## Danio rerio atp5po – ATP synthase peripheral stalk subunit OSCP, mitochondrial [Q6DRD1]

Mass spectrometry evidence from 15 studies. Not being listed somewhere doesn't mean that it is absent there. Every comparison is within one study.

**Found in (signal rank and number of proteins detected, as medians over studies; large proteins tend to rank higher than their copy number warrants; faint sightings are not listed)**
• heart atrium	#32 of 830 (1 study)
• heart	#41 of 1200 (1 study)
• eye	#120 of 2700 (1 study)
• liver	#140 of 3000 (2 studies, 140 to 150)
• sperm	#200 of 4700 (1 study)
• testis	#140 of 1100 (1 study)
• endothelial cells	#200 of 2000 (1 study)
• tectum and habenula	#140 of 720 (1 study)
• medulla oblongata	#140 of 580 (1 study)
• PAC2 cells	#480 of 6400 (1 study)
• embryo	#260 of 1500 (3 studies, 180 to 560)
• telencephalon	#180 of 700 (1 study)
• gastrointestinal tract	#560 of 1700 (1 study)

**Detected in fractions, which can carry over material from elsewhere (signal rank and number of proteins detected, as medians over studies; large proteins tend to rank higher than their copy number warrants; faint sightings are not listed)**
• brain, myelin	#73 of 480 (1 study)
• skeletal muscle, mitochondria	#120 of 1100 (1 study)
• retina photoreceptors, outer segments	#120 of 1000 (1 study)

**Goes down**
• bbs1 knockout vs wild type, in whole eyes of adult zebrafish: 1.7-fold (n=4)